Bos taurus VPS37B (VPS37B subunit of ESCRT-I) [A0A3Q1NLW9]

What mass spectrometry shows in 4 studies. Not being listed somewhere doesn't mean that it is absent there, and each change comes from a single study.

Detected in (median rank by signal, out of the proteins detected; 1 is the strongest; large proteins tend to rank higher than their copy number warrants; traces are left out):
submandibular gland; #1100 of 3100 (1 study)
kidney; #3200 of 5200 (1 study)

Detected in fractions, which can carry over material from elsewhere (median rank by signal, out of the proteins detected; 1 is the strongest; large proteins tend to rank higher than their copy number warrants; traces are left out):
milk, extracellular vesicles; #61 of 500 (1 study)
seminal plasma, extracellular vesicles; #330 of 1800 (1 study)